H3f4 (Histone H3) in Mus musculus

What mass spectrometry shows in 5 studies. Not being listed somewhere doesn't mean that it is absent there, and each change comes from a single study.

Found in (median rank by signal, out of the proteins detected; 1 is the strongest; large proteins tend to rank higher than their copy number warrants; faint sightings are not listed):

- CGR8 cells	#23 of 6000 (1 study)
- sperm	#900 of 4200 (1 study)

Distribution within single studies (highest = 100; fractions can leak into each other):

- kidney 100, liver 53, brain 49

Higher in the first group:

- cerulein-induced acute pancreatitis vs sham [pancreas of mice]: 1.8x (n=6)

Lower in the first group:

- postnatal day 10 vs day 5 [oocytes isolated from mouse ovaries]: 4.1x (n=6)

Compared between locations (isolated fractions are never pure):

- kidney vs brain [Mus musculus]: 2x higher (n=2)